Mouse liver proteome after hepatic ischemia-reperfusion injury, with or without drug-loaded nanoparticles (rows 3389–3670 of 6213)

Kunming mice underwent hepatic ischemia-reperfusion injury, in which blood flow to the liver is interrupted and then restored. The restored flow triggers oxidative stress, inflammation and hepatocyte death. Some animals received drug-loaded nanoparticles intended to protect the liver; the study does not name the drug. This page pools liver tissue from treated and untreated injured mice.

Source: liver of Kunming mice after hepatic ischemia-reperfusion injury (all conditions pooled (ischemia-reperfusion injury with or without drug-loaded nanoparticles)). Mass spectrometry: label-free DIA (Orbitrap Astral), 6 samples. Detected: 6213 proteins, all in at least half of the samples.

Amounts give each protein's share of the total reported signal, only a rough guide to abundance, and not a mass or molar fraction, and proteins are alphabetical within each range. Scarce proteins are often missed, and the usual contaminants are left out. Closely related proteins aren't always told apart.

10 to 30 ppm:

| gene | accession | protein |
| --- | --- | --- |
| Aamdc | Q8R0P4 | Mth938 domain-containing protein |
| Aasdhppt | Q9CQF6 | L-aminoadipate-semialdehyde dehydrogenase-phosphopantetheinyl transferase |
| Abca8b | Q8K440 | ABC-type organic anion transporter ABCA8B |
| Abcd1 | P48410 | ATP-binding cassette sub-family D member 1 |
| Abcg5 | Q99PE8 | ATP-binding cassette sub-family G member 5 |
| Abhd12 | Q99LR1 | Lysophosphatidylserine lipase ABHD12 |
| Abhd15 | Q5F2F2 | Protein ABHD15 |
| Abhd3 | Q91ZH7 | Phospholipase ABHD3 |
| Acyp2 | P56375 | Acylphosphatase-2 |
| Arfgap1 | Q9EPJ9 | ADP-ribosylation factor GTPase-activating protein 1 |
| Arfip1 | G5E8V9 | Arfaptin-1 |
| Arhgap17 | Q3UIA2 | Rho GTPase-activating protein 17 |
| Arhgap5 | P97393 | Rho GTPase-activating protein 5 |
| Arhgef10l | A2AWP8 | Rho guanine nucleotide exchange factor 10-like protein |
| Arhgef12 | Q8R4H2 | Rho guanine nucleotide exchange factor 12 |
| Ash2l | Q91X20 | Set1/Ash2 histone methyltransferase complex subunit ASH2 |
| Atg4b | Q8BGE6 | Cysteine protease ATG4B |
| Baiap2 | Q8BKX1 | BAR/IMD domain-containing adapter protein 2 |
| Bcl2l1 | Q64373 | Bcl-2-like protein 1 |
| Bclaf1 | Q8K019 | Bcl-2-associated transcription factor 1 |
| Bet1l | O35153 | BET1-like protein |
| Bin2 | D3Z6Q9 | Bridging integrator 2 |
| Bles03 | Q8VD62 | UPF0696 protein C11orf68 homolog |
| Bloc1s5 | Q8R015 | Biogenesis of lysosome-related organelles complex 1 subunit 5 |
| Brd4 | Q9ESU6 | Bromodomain-containing protein 4 |
| Brox | Q8K2Q7 | BRO1 domain-containing protein BROX |
| C2cd2l | Q80X80 | Phospholipid transfer protein C2CD2L |
| C9 | P06683 | Complement component C9 |
| Cab39l | Q9DB16 | Calcium-binding protein 39-like |
| Cd163 | Q2VLH6 | Scavenger receptor cysteine-rich type 1 protein M130 |
| Cd36 | Q08857 | Platelet glycoprotein 4 |
| Chka | O54804 | Choline kinase alpha |
| Cideb | O70303 | Lipid transferase CIDEB |
| Ckap4 | Q8BMK4 | Cytoskeleton-associated protein 4 |
| Ckap5 | A2AGT5 | Cytoskeleton-associated protein 5 |
| Clasp2 | Q8BRT1 | CLIP-associating protein 2 |
| Clptm1l | Q8BXA5 | Lipid scramblase CLPTM1L |
| Cmtm4 | Q8CJ61 | CKLF-like MARVEL transmembrane domain-containing protein 4 |
| Commd1 | Q8K4M5 | COMM domain-containing protein 1 |
| Commd9 | Q8K2Q0 | COMM domain-containing protein 9 |
| Coq8b | Q566J8 | Atypical kinase COQ8B, mitochondrial |
| Cpsf7 | Q8BTV2 | Cleavage and polyadenylation specificity factor subunit 7 |
| Creb1 | Q01147 | Cyclic AMP-responsive element-binding protein 1 |
| Crp | P14847 | C-reactive protein |
| Cstf1 | Q99LC2 | Cleavage stimulation factor subunit 1 |
| Cstf2 | Q8BIQ5 | Cleavage stimulation factor subunit 2 |
| Ctr9 | Q62018 | RNA polymerase-associated protein CTR9 homolog |
| Cwf19l1 | Q8CI33 | CWF19-like protein 1 |
| Dcn | P28654 | Decorin |
| Dctpp1 | Q9QY93 | dCTP pyrophosphatase 1 |
| Dennd10 | Q9D8N2 | DENN domain-containing protein 10 |
| Dennd5b | A2RSQ0 | DENN domain-containing protein 5B |
| Dhrs13 | Q5SS80 | Dehydrogenase/reductase SDR family member 13 |
| Dnajb6 | O54946 | DnaJ homolog subfamily B member 6 |
| Dnajc7 | Q9QYI3 | DnaJ homolog subfamily C member 7 |
| Dnmt1 | P13864 | DNA (cytosine-5)-methyltransferase 1 |
| Dock9 | Q8BIK4 | Dedicator of cytokinesis protein 9 |
| Dsc2 | P55292 | Desmocollin-2 |
| Dtd1 | Q9DD18 | D-aminoacyl-tRNA deacylase 1 |
| Dus3l | Q91XI1 | tRNA-dihydrouridine(47) synthase [NAD(P)(+)]-like |
| Dym | Q8CHY3 | Dymeclin |
| Dysf | Q9ESD7 | Dysferlin |
| Eif2ak2 | Q03963 | Interferon-induced, double-stranded RNA-activated protein kinase |
| Elac2 | Q80Y81 | Zinc phosphodiesterase ELAC protein 2 |
| Elmod2 | Q8BGF6 | ELMO domain-containing protein 2 |
| Eloa | Q8CB77 | Elongin-A |
| Engase | Q8BX80 | Cytosolic endo-beta-N-acetylglucosaminidase |
| Eno3 | P21550 | Beta-enolase |
| Erlec1 | Q8VEH8 | Endoplasmic reticulum lectin 1 |
| Evi5 | P97366 | Ecotropic viral integration site 5 protein |
| Exoc3 | Q6KAR6 | Exocyst complex component 3 |
| Exoc4 | O35382 | Exocyst complex component 4 |
| Exoc7 | O35250 | Exocyst complex component 7 |
| Exosc1 | Q9DAA6 | Exosome complex component CSL4 |
| Exosc8 | Q9D753 | Exosome complex component RRP43 |
| F5 | O88783 | Coagulation factor V |
| Fam3c | Q91VU0 | Protein FAM3C |
| Fas | P25446 | Tumor necrosis factor receptor superfamily member 6 |
| Fbxo3 | Q9DC63 | F-box only protein 3 |
| Fcn1 | O70165 | Ficolin-1 |
| Fgf1 | P61148 | Fibroblast growth factor 1 |
| Fhip2a | Q8CDM8 | FHF complex subunit HOOK interacting protein 2A |
| Flnc | Q8VHX6 | Filamin-C |
| Fnta | Q61239 | Protein farnesyltransferase/geranylgeranyltransferase type-1 subunit alpha |
| Gabarapl2 | P60521 | Gamma-aminobutyric acid receptor-associated protein-like 2 |
| Gatd1 | Q8BFQ8 | Glutamine amidotransferase-like class 1 domain-containing protein 1 |
| Gcc2 | Q8CHG3 | GRIP and coiled-coil domain-containing protein 2 |
| Gigyf2 | Q6Y7W8 | GRB10-interacting GYF protein 2 |
| Glb1 | P23780 | Beta-galactosidase |
| Gnl1 | P36916 | Guanine nucleotide-binding protein-like 1 |
| Gns | Q8BFR4 | N-acetylglucosamine-6-sulfatase |
| Gpr155 | A2AWR3 | Lysosomal cholesterol signaling protein |
| Grb7 | Q03160 | Growth factor receptor-bound protein 7 |
| Gsk3b | Q9WV60 | Glycogen synthase kinase-3 beta |
| Guf1 | Q8C3X4 | Translation factor Guf1, mitochondrial |
| Guk1 | Q64520 | Guanylate kinase |
| H2bc21 | Q64524 | Histone H2B type 2-E |
| Hddc3 | Q9D114 | Guanosine-3',5'-bis(diphosphate) 3'-pyrophosphohydrolase MESH1 |
| Hint3 | Q9CPS6 | Adenosine 5'-monophosphoramidase HINT3 |
| Hip1 | Q8VD75 | Huntingtin-interacting protein 1 |
| Hip1r | Q9JKY5 | Huntingtin-interacting protein 1-related protein |
| Hs2st1 | Q8R3H7 | Heparan sulfate 2-O-sulfotransferase 1 |
| Hspbp1 | Q99P31 | Hsp70-binding protein 1 |
| Igfbp7 | Q61581 | Insulin-like growth factor-binding protein 7 |
| Ighv1-62-3/Ighv1-72 | P01754 | Ig heavy chain V region 1-62-3 |
| Ilkap | Q8R0F6 | Integrin-linked kinase-associated serine/threonine phosphatase 2C |
| Ints3 | Q7TPD0 | Integrator complex subunit 3 |
| Irgq | Q8VIM9 | Immunity-related GTPase family Q protein |
| Itga2b | Q9QUM0 | Integrin alpha-IIb |
| Itgal | P24063 | Integrin alpha-L |
| Itgb3 | O54890 | Integrin beta-3 |
| Itsn2 | Q9Z0R6 | Intersectin-2 |
| Kank1 | E9Q238 | KN motif and ankyrin repeat domains 1 |
| Kank2 | Q8BX02 | KN motif and ankyrin repeat domain-containing protein 2 |
| Kdsr | Q6GV12 | 3-ketodihydrosphingosine reductase |
| Kif2a | P28740 | Kinesin-like protein KIF2A |
| Klk1b26 | P36369 | Kallikrein 1-related peptidase b26 |
| Lamtor3 | O88653 | Ragulator complex protein LAMTOR3 |
| Lancl2 | Q9JJK2 | LanC-like protein 2 |
| Larp7 | Q05CL8 | La-related protein 7 |
| Lbp | Q61805 | Lipopolysaccharide-binding protein |
| Lias | Q99M04 | Lipoyl synthase, mitochondrial |
| Litaf | Q9JLJ0 | Lipopolysaccharide-induced tumor necrosis factor-alpha factor homolog |
| Lrrc40 | Q9CRC8 | Leucine-rich repeat-containing protein 40 |
| Lsp1 | P19973 | Lymphocyte-specific protein 1 |
| Lyar | Q08288 | Cell growth-regulating nucleolar protein |
| Lztfl1 | Q9JHQ5 | Leucine zipper transcription factor-like protein 1 |
| Mapk9 | Q9WTU6 | Mitogen-activated protein kinase 9 |
| Mcmbp | Q8R3C0 | Mini-chromosome maintenance complex-binding protein |
| Miga2 | Q8BK03 | Mitoguardin 2 |
| Mob3b | Q8VE04 | MOB kinase activator 3B |
| Mocs3 | A2BDX3 | Adenylyltransferase and sulfurtransferase MOCS3 |
| Morf4l1 | P60762 | Mortality factor 4-like protein 1 |
| Mospd2 | Q9CWP6 | Motile sperm domain-containing protein 2 |
| Mprip | P97434 | Myosin phosphatase Rho-interacting protein |
| Mrpl23 | O35972 | Large ribosomal subunit protein uL23m |
| Mrpl27 | Q99N92 | Large ribosomal subunit protein bL27m |
| Mrpl33 | Q9CQP0 | Large ribosomal subunit protein bL33m |
| Mrpl40 | Q9Z2Q5 | Large ribosomal subunit protein mL40 |
| Mrpl43 | Q99N89 | Large ribosomal subunit protein mL43 |
| Mrpl49 | Q9CQ40 | Large ribosomal subunit protein mL49 |
| Mrps28 | Q9CY16 | Small ribosomal subunit protein bS1m |
| Myef2 | Q8C854 | Myelin expression factor 2 |
| Myo5b | P21271 | Unconventional myosin-Vb |
| Ncbp1 | Q3UYV9 | Nuclear cap-binding protein subunit 1 |
| Ndufaf3 | Q9JKL4 | NADH dehydrogenase [ubiquinone] 1 alpha subcomplex assembly factor 3 |
| Nes | Q6P5H2 | Nestin |
| Nhp2 | Q9CRB2 | H/ACA ribonucleoprotein complex subunit 2 |
| Nid1 | P10493 | Nidogen-1 |
| Nin | Q61043 | Ninein |
| Nudcd3 | Q8R1N4 | NudC domain-containing protein 3 |
| Nudt16 | Q6P3D0 | U8 snoRNA-decapping enzyme |
| Nudt9 | Q8BVU5 | ADP-ribose pyrophosphatase, mitochondrial |
| Nup160 | Q9Z0W3 | Nuclear pore complex protein Nup160 |
| Nup37 | Q9CWU9 | Nucleoporin Nup37 |
| Nup88 | Q8CEC0 | Nuclear pore complex protein Nup88 |
| Nxf1 | Q99JX7 | Nuclear RNA export factor 1 |
| Oga | Q9EQQ9 | Protein O-GlcNAcase |
| Osbpl9 | A2A8Z1 | Oxysterol-binding protein-related protein 9 |
| P01644 | P01644 | Ig kappa chain V-V region HP R16.7 |
| P01801 | P01801 | Ig heavy chain V-III region J606 |
| P18524 | P18524 | Ig heavy chain V region RF |
| Pank1 | Q8K4K6 | Pantothenate kinase 1 |
| Parvb | Q9ES46 | Beta-parvin |
| Pdcd10 | Q8VE70 | Programmed cell death protein 10 |
| Pdcd11 | Q6NS46 | Protein RRP5 homolog |
| Pdcd4 | Q61823 | Programmed cell death protein 4 |
| Pdpk1 | Q9Z2A0 | 3-phosphoinositide-dependent protein kinase 1 |
| Pds5a | Q6A026 | Sister chromatid cohesion protein PDS5 homolog A |
| Pgam2 | O70250 | Phosphoglycerate mutase 2 |
| Pgap1 | Q3UUQ7 | GPI inositol-deacylase |
| Pggt1b | Q8BUY9 | Geranylgeranyl transferase type-1 subunit beta |
| Pgpep1 | Q9ESW8 | Pyroglutamyl-peptidase 1 |
| Phax | Q9JJT9 | Phosphorylated adapter RNA export protein |
| Phgdh | Q61753 | D-3-phosphoglycerate dehydrogenase |
| Phka2 | Q8BWJ3 | Phosphorylase b kinase regulatory subunit alpha, liver isoform |
| Phkg2 | Q9DB30 | Phosphorylase b kinase gamma catalytic chain, liver/testis isoform |
| Phldb2 | Q8K1N2 | Pleckstrin homology-like domain family B member 2 |
| Pigs | Q6PD26 | GPI-anchor transamidase component PIGS |
| Pip4k2a | O70172 | Phosphatidylinositol 5-phosphate 4-kinase type-2 alpha |
| Pisd | Q8BSF4 | Phosphatidylserine decarboxylase proenzyme, mitochondrial |
| Plek | Q9JHK5 | Pleckstrin |
| Plekha6 | Q7TQG1 | Pleckstrin homology domain-containing family A member 6 |
| Polr2e | Q80UW8 | DNA-directed RNA polymerases I, II, and III subunit RPABC1 |
| Ppcdc | Q8BZB2 | Phosphopantothenoylcysteine decarboxylase |
| Ppfibp2 | O35711 | Liprin-beta-2 |
| Ppm1f | Q8CGA0 | Protein phosphatase 1F |
| Ppp1r10 | Q80W00 | Serine/threonine-protein phosphatase 1 regulatory subunit 10 |
| Ppp1r21 | Q3TDD9 | Protein phosphatase 1 regulatory subunit 21 |
| Ppp4r3a | Q6P2K6 | Serine/threonine-protein phosphatase 4 regulatory subunit 3A |
| Prpsap2 | Q8R574 | Phosphoribosyl pyrophosphate synthase-associated protein 2 |
| Prune1 | Q8BIW1 | Exopolyphosphatase PRUNE1 |
| Psmg2 | Q9EST4 | Proteasome assembly chaperone 2 |
| Pten | O08586 | Phosphatidylinositol 3,4,5-trisphosphate 3-phosphatase and dual-specificity protein phosphatase PTEN |
| Ptpn9 | O35239 | Tyrosine-protein phosphatase non-receptor type 9 |
| Q9CYI0 | Q9CYI0 | Protein Njmu-R1 |
| Q9D937 | Q9D937 | Uncharacterized protein C11orf98 homolog |
| R3hcc1 | Q8BSI6 | R3H and coiled-coil domain-containing protein 1 |
| Rab17 | P35292 | Ras-related protein Rab-17 |
| Rab24 | P35290 | Ras-related protein Rab-24 |
| Rabggtb | P53612 | Geranylgeranyl transferase type-2 subunit beta |
| Rbm22 | Q8BHS3 | Pre-mRNA-splicing factor RBM22 |
| Rcc2 | Q8BK67 | Protein RCC2 |
| Rcn2 | Q8BP92 | Reticulocalbin-2 |
| Reps2 | Q80XA6 | RalBP1-associated Eps domain-containing protein 2 |
| Rfk | Q8CFV9 | Riboflavin kinase |
| Rft1 | Q8C3B8 | Man(5)GlcNAc(2)-PP-dolichol translocation protein RFT1 |
| Riok3 | Q9DBU3 | Serine/threonine-protein kinase RIO3 |
| Ripk1 | Q60855 | Receptor-interacting serine/threonine-protein kinase 1 |
| Rnf121 | Q8R1Z9 | E3 ubiquitin ligase Rnf121 |
| Rnf185 | Q91YT2 | E3 ubiquitin-protein ligase RNF185 |
| Rock2 | P70336 | Rho-associated protein kinase 2 |
| Rpe | Q8VEE0 | Ribulose-phosphate 3-epimerase |
| Sart1 | Q9Z315 | U4/U6.U5 tri-snRNP-associated protein 1 |
| Seh1l | Q8R2U0 | Nucleoporin SEH1 |
| Serf2 | P84102 | Small EDRK-rich factor 2 |
| Sft2d2 | Q8VD57 | Vesicle transport protein SFT2B |
| Sh2b1 | Q91ZM2 | SH2B adapter protein 1 |
| Sh3bgrl2 | Q8BG73 | SH3 domain-binding glutamic acid-rich-like protein 2 |
| Sh3glb1 | Q9JK48 | Endophilin-B1 |
| Shoc2 | O88520 | Leucine-rich repeat protein SHOC-2 |
| Sirpa | P97797 | Tyrosine-protein phosphatase non-receptor type substrate 1 |
| Slc25a17 | O70579 | Peroxisomal membrane protein PMP34 |
| Slc27a4 | Q91VE0 | Long-chain fatty acid transport protein 4 |
| Slc30a1 | Q60738 | Proton-coupled zinc antiporter SLC30A1 |
| Slc35a3 | Q8R1T4 | UDP-N-acetylglucosamine transporter |
| Slc44a2 | Q8BY89 | Choline transporter-like protein 2 |
| Slc9a6 | A1L3P4 | Sodium/hydrogen exchanger 6 |
| Slco2a1 | Q9EPT5 | Solute carrier organic anion transporter family member 2A1 |
| Smap1 | Q91VZ6 | Stromal membrane-associated protein 1 |
| Smc3 | Q9CW03 | Structural maintenance of chromosomes protein 3 |
| Smpd2 | O70572 | Sphingomyelin phosphodiesterase 2 |
| Smpd4 | Q6ZPR5 | Sphingomyelin phosphodiesterase 4 |
| Snw1 | Q9CSN1 | SNW domain-containing protein 1 |
| Snx27 | Q3UHD6 | Sorting nexin-27 |
| Snx4 | Q91YJ2 | Sorting nexin-4 |
| Sox5/Sox6 | P35710 | Transcription factor SOX-5 |
| Spns1 | Q8R0G7 | Protein spinster homolog 1 |
| Stab1 | Q8R4Y4 | Stabilin-1 |
| Stap2 | Q8R0L1 | Signal-transducing adaptor protein 2 |
| Stk31 | Q99MW1 | Serine/threonine-protein kinase 31 |
| Stk4 | Q9JI11 | Serine/threonine-protein kinase 4 |
| Stra6l | Q9DBN1 | Stimulated by retinoic acid gene 6 protein-like |
| Strn3 | Q9ERG2 | Striatin-3 |
| Strn4 | P58404 | Striatin-4 |
| Stx8 | O88983 | Syntaxin-8 |
| Sumf2 | Q8BPG6 | Inactive C-alpha-formylglycine-generating enzyme 2 |
| Swap70 | Q6A028 | Switch-associated protein 70 |
| Timm23 | Q9WTQ8 | Mitochondrial import inner membrane translocase subunit Tim23 |
| Tlcd1 | Q99JT6 | TLC domain-containing protein 1 |
| Tmem115 | Q9WUH1 | Transmembrane protein 115 |
| Tmem147 | Q9CQG6 | BOS complex subunit TMEM147 |
| Tmem62 | Q8BXJ9 | Transmembrane protein 62 |
| Tradd | Q3U0V2 | Tumor necrosis factor receptor type 1-associated DEATH domain protein |
| Trappc11 | B2RXC1 | Trafficking protein particle complex subunit 11 |
| Trappc12 | Q8K2L8 | Trafficking protein particle complex subunit 12 |
| Tsnax | Q9QZE7 | Translin-associated protein X |
| Ttc39b | Q8BYY4 | Tetratricopeptide repeat protein 39B |
| Tubal3 | Q3UX10 | Tubulin alpha chain-like 3 |
| Tysnd1 | Q9DBA6 | Peroxisomal leader peptide-processing protease |
| Tyw5 | A2RSX7 | tRNA wybutosine-synthesizing protein 5 |
| Ubap2l | Q80X50 | Ubiquitin-associated protein 2-like |
| Ube2j1 | Q9JJZ4 | Ubiquitin-conjugating enzyme E2 J1 |
| Ube2r2 | Q6ZWZ2 | Ubiquitin-conjugating enzyme E2 R2 |
| Ube4b | Q9ES00 | Ubiquitin conjugation factor E4 B |
| Uqcc2 | Q9CQY6 | Ubiquinol-cytochrome c reductase complex assembly factor 2 |
| Usp33 | Q8R5K2 | Ubiquitin carboxyl-terminal hydrolase 33 |
| Vps26c | O35075 | Vacuolar protein sorting-associated protein 26C |
| Vps4a | Q8VEJ9 | Vacuolar protein sorting-associated protein 4A |
| Vrk1 | Q80X41 | Serine/threonine-protein kinase VRK1 |
| Washc5 | Q8C2E7 | WASH complex subunit 5 |
| Wdr13 | Q91V09 | WD repeat-containing protein 13 |
| Wdr18 | Q4VBE8 | WD repeat-containing protein 18 |
| Wdr26 | Q8C6G8 | WD repeat-containing protein 26 |
| Wdr82 | Q8BFQ4 | WD repeat-containing protein 82 |
| Wipi2 | Q80W47 | WD repeat domain phosphoinositide-interacting protein 2 |
| Xab2 | Q9DCD2 | Pre-mRNA-splicing factor SYF1 |
| Xrcc6 | P23475 | X-ray repair cross-complementing protein 6 |
| Xrn1 | P97789 | 5'-3' exoribonuclease 1 |
| Yipf4 | Q8C407 | Protein YIPF4 |
| Zfyve19 | Q9DAZ9 | Abscission/NoCut checkpoint regulator |
| Znfx1 | Q8R151 | NFX1-type zinc finger-containing protein 1 |